## Serpina1a, Alpha-1-antitrypsin 1-1 in Mus musculus [P07758]

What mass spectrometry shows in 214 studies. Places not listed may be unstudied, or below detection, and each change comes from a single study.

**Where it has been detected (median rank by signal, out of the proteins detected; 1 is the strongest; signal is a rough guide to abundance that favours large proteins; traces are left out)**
- blood plasma: no. 5 of 760 (11 studies, middle half 4 to 39)
- cerebrospinal fluid: no. 8 of 1900 (3 studies, 5 to 350)
- epididymal white adipose tissue: no. 23 of 4800 (3 studies, 23 to 69)
- synovial fluid: no. 26 of 2000 (1 study)
- bronchoalveolar lavage fluid: no. 17 of 690 (4 studies, 5 to 130)
- diaphragm: no. 85 of 6100 (1 study)
- afferent mesenteric lymph: no. 20 of 330 (1 study)
- skin: no. 54 of 2300 (2 studies, 37 to 70)
- efferent mesenteric lymph: no. 22 of 350 (1 study)
- aorta: no. 72 of 3600 (3 studies, 26 to 510)
- brain interstitial fluid: no. 30 of 510 (1 study)
- blood serum: no. 24 of 310 (6 studies, 9 to 52)
- subcutaneous adipose tissue: no. 140 of 6200 (2 studies, 62 to 210)
- lung: no. 130 of 5400 (10 studies, middle half 38 to 230)
- oral lavage: no. 27 of 200 (1 study)
- sublingual gland: no. 120 of 3900 (1 study)
- visceral adipose tissue: no. 170 of 6300 (2 studies, 67 to 270)
- quadriceps muscle: no. 130 of 3100 (3 studies, 100 to 470)
- cecal contents (microbial community with Mus musculus): no. 100 of 1800 (1 study)
- tendon: no. 120 of 2300 (1 study)
- brown adipose tissue: no. 170 of 3300 (6 studies, 75 to 1000)
- submandibular gland: no. 190 of 3900 (1 study)
- blood basophils: no. 190 of 3700 (1 study)
- intestine: no. 260 of 6200 (2 studies, 250 to 270)
- pancreas: no. 290 of 7400 (2 studies, 260 to 320)
- urine: no. 70 of 420 (5 studies, 26 to 790)
- cornea: no. 100 of 880 (1 study)
- cornea (Mus musculus with Homo sapiens): no. 110 of 830 (1 study)
- feces: no. 92 of 560 (2 studies, 41 to 140)
- tibialis anterior muscle: no. 170 of 1900 (3 studies, 150 to 480)
- heart: no. 230 of 3500 (18 studies, middle half 140 to 340)
- ovary: no. 360 of 6900 (2 studies, 150 to 570)
- thymus: no. 390 of 7900 (2 studies, 240 to 540)
- prostate: no. 250 of 3100 (2 studies, 89 to 400)
- spleen: no. 480 of 8500 (4 studies, 200 to 2000)
- feces (microbial community with Mus musculus): no. 140 of 720 (2 studies, 28 to 260)
- thoracic aorta: no. 370 of 4400 (2 studies, 93 to 650)
- colon: no. 400 of 4800 (5 studies, 140 to 1400)
- skeletal muscle: no. 360 of 3300 (7 studies, 120 to 930)
- kidney: no. 460 of 5200 (13 studies, middle half 220 to 2000)
- testis: no. 570 of 7200 (3 studies, 110 to 5000)
- muscle: no. 320 of 2200 (2 studies, 260 to 380)
- superior mesenteric artery: no. 360 of 2400 (1 study)
- hypothalamus: no. 580 of 6000 (3 studies, 310 to 1200)
- liver: no. 560 of 5200 (39 studies, middle half 410 to 990)
- gastrocnemius muscle: no. 350 of 1800 (3 studies, 270 to 500)
- cortical thymic epithelial cells: no. 450 of 2900 (1 study)
- hippocampal graft (Homo sapiens with Mus musculus): no. 760 of 7600 (1 study)
- flexor digitorum brevis muscle: no. 380 of 1700 (1 study)
- colon (Mus musculus with Citrobacter rodentium): no. 650 of 4700 (1 study)
- left ventricle: no. 600 of 3600 (2 studies, 340 to 850)
- periodontal ligament: no. 220 of 500 (1 study)
- extensor digitorum longus muscle: no. 440 of 1600 (1 study)
- cecum: no. 710 of 4200 (1 study)
- spinal cord: no. 650 of 3500 (3 studies, 270 to 710)
- heart left ventricle: no. 790 of 4200 (3 studies, 340 to 810)
- aortic arch: no. 530 of 1700 (1 study)
- brainstem: no. 740 of 3300 (1 study)
- hepatocytes: no. 1100 of 5800 (2 studies, 160 to 1900)
- mammary xenograft tumor (Homo sapiens with Mus musculus): no. 1400 of 8100 (1 study)
- gastric epithelial cells: no. 1100 of 4400 (1 study)
- gonadal white adipocytes: no. 1600 of 7600 (1 study)
- kidney (Mus musculus with Mouse kidney parvovirus): no. 890 of 2100 (1 study)
- cardiomyocytes: no. 1700 of 5500 (1 study)
- reticulocytes: no. 1100 of 2000 (1 study)
- dentate gyrus granule cell layer: no. 1700 of 3700 (1 study)
- lineage-negative bone marrow cells: no. 1800 of 4000 (1 study)
- hippocampal CA pyramidal cell layer: no. 1800 of 3800 (1 study)
- stomach: no. 3100 of 8000 (2 studies, 660 to 5500)
- cerebellum: no. 2200 of 3400 (3 studies, 1400 to 3300)
- astrocytes: no. 3000 of 6100 (1 study)
- retina: no. 2600 of 4700 (2 studies, 580 to 4600)
- blood myeloid cells: no. 3000 of 6000 (1 study)
- colon epithelium (Mus musculus with Citrobacter rodentium): no. 3200 of 6300 (1 study)
- posterior presomitic mesoderm: no. 3600 of 7400 (1 study)
- striatum: no. 3800 of 8300 (2 studies, 1400 to 6100)
- anterior presomitic mesoderm: no. 4400 of 7500 (1 study)
- colon epithelial cells: no. 4600 of 7700 (1 study)
- somites: no. 4900 of 7500 (1 study)

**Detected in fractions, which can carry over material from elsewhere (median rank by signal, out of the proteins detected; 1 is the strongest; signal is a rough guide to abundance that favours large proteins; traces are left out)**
- blood serum, HDL: no. 4 of 610 (1 study)
- blood serum, depleted of abundant proteins: no. 7 of 400 (2 studies, 2 to 12)
- lung, soluble fraction: no. 18 of 1900 (1 study)
- blood serum, VLDL: no. 18 of 960 (1 study)
- lung, insoluble fraction: no. 28 of 2000 (1 study)
- blood plasma, depleted of abundant proteins: no. 17 of 150 (2 studies, 14 to 20)
- heart left ventricle, soluble fraction: no. 110 of 3800 (1 study)
- tail tendon, soluble fraction: no. 110 of 2600 (1 study)
- blood serum, glycoprotein enrichment: no. 57 of 600 (1 study)
- blood plasma, extracellular vesicles: no. 82 of 1100 (2 studies, 65 to 98)
- cerebrospinal fluid, depleted of abundant proteins: no. 39 of 220 (1 study)
- heart, membranes: no. 190 of 4900 (1 study)
- liver, post-nuclear supernatant: no. 330 of 3800 (1 study)
- tail tendon, high salt/SDS extract: no. 200 of 1100 (1 study)
- small intestine, extracellular vesicles: no. 190 of 900 (1 study)
- liver, cytoplasm: no. 690 of 6600 (1 study)
- cerebral cortex, cytosol: no. 830 of 8200 (1 study)
- liver, mitochondria: no. 520 of 2700 (1 study)
- brain, extracellular vesicles: no. 790 of 3700 (1 study)
- liver, membranes: no. 820 of 3500 (1 study)
- hippocampus, cytosol: no. 1400 of 7800 (1 study)

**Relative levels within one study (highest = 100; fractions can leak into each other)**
- liver 100, kidney 81, brain 31
- kidney 100, liver 85, brain 31

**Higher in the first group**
- C. rodentium-attached vs non-attached cells, wild-type infection at 6 dpi [EpCAM+ colonic epithelial cells sorted from distal colon of C57BL/6 mice]: 1.9-fold (n=3)
- C. rodentium-attached vs non-attached cells, CRM12 infection at 6 dpi [EpCAM+ colonic epithelial cells sorted from distal colon of C57BL/6 mice]: 1.8-fold (n=3)
- DEN-induced tumor vs saline-treated liver [mitochondria isolated from liver of adult C3H/HeJ mice]: 2.5-fold (n=8)
- DEN-induced tumor vs nontumor tissue of DEN-treated mice [mitochondria isolated from liver of adult C3H/HeJ mice]: 2.7-fold (n=9)
- SEKI melanoma xenograft cachexia vs tumour-free controls, females [liver of BALB/c nude mice]: 1.4-fold (n=2)
- bleomycin (21 days) vs PBS, in wild type [lung of adult C57BL/6J mice]: 1.9-fold (n=3)
- cerulein-induced acute pancreatitis vs sham [pancreas of mice]: 2.9-fold (n=6)
- Pkp2 conditional knockout vs control [right ventricle of mice]: 1.7-fold (n=5)
- skin incision vs sham [skin of mice]: 2.7-fold (n=3)

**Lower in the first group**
- 5 days after Trypanosoma brucei brucei infection vs before infection, in control Black mice [blood plasma of C57BL/6 (Black) mice]: 3.1-fold (n=4)
- 5 days after Trypanosoma brucei brucei infection vs before infection, in haptoglobin-knockout mice [blood plasma of haptoglobin-knockout mice]: 2.7-fold (n=4)
- 12 days after Trypanosoma brucei brucei infection vs before infection, in control Black mice [blood plasma of C57BL/6 (Black) mice]: 2-fold (n=3)
- 12 days after Trypanosoma brucei brucei infection vs before infection, in haptoglobin-knockout mice [blood plasma of haptoglobin-knockout mice]: 1.8-fold (n=3)
- malaria-associated ARDS at 7 days post-infection vs uninfected control [serum of adult male DBA/2 mice]: 1.8-fold (n=4)
- malaria-associated ARDS at 9 days post-infection vs uninfected control [serum of adult male DBA/2 mice]: 3.4-fold (n=4)
- malaria-associated ARDS at 7 days post-infection vs uninfected control [TCA/acetone-precipitated serum of adult male DBA/2 mice]: 2.1-fold (n=4)
- malaria-associated ARDS at 9 days post-infection vs uninfected control [TCA/acetone-precipitated serum of adult male DBA/2 mice]: 3-fold (n=4)
- adenine-induced chronic kidney disease vs control diet, both vehicle-treated [blood serum of adult male C57BL/6JCrl mice]: 1.6-fold (n=5)
- Pex2 knockout vs control [brainstem of 10-day-old mice]: 3.1-fold (n=5)
- LPS (48 h) vs unchallenged, wild type mice [bronchoalveolar lavage fluid of mice]: 2.2-fold
- germ-free vs conventional microbiota [cecum of adult female C57BL/6J mice]: 2.5-fold (n=7)
- Pex2 knockout vs control [cerebellum of 10-day-old mice]: 2.8-fold (n=5)
- DSS colitis day 38 vs healthy [decellularized extracellular matrix of colon from mice]: 3.1-fold (n=5)
- DSS colitis day 80 vs healthy [decellularized extracellular matrix of colon from mice]: 2.5-fold (n=5)
- 8 weeks high-fat diet vs 8 weeks regular chow [epididymal visceral white adipose tissue of mice]: 1.8-fold (n=5)
- 4 weeks high-fat diet then 4 weeks chow vs 8 weeks regular chow [epididymal visceral white adipose tissue of mice]: 2.3-fold (n=5)
- Barth syndrome model vs wild type, both given solvent [heart tissue of mice]: 1.8-fold (n=3)
- wild-type Citrobacter rodentium infection vs uninfected [intestinal epithelial cells isolated from the colon of mice]: 1.9-fold (n=2)
- hepatocyte-specific HyD-LIR-Venus expression (Alb-Cre) vs HyD-LIR flox/flox control without Cre [livers of 5-week-old HyD-LIR flox/flox mice]: 1.6-fold
- Apc/Smad4 intestinal cancer cachexia vs wild-type littermates, females [liver of C57BL/6N-background mice]: 1.8-fold (n=2)
- Apc/Smad4 intestinal cancer cachexia vs wild-type littermates, males [liver of C57BL/6N-background mice]: 2.2-fold (n=2)
- Adh5 knockout vs wild type, both bleomycin-treated [lung of adult C57BL/6J mice]: 1.7-fold (n=3)
- oim/oim vs wild type, C57BL/6J background [tail tendon of 18-week-old female C57BL/6J mice, high-salt and SDS extract fraction]: 2.1-fold (n=3)
- 5% protein vs 20% protein diet, both high-carbohydrate, wild type [white adipose tissue of mice]: 1.8-fold (n=4)

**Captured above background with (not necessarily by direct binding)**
- anti-Z-AAT immunoprecipitation in PiZ mice vs in wild-type mice [anti-human alpha-1 antitrypsin immunoprecipitates from livers of male C57BL/6J mice]: 6.4-fold (n=4)

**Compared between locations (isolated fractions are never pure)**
- kidney vs brain [Mus musculus]: 2.5-fold higher (n=2)
- kidney vs brain [Mus musculus]: 3.2-fold higher (n=2)
- liver vs brain [Mus musculus]: 3.2-fold higher (n=2)
- liver vs brain [Mus musculus]: 2.7-fold higher (n=2)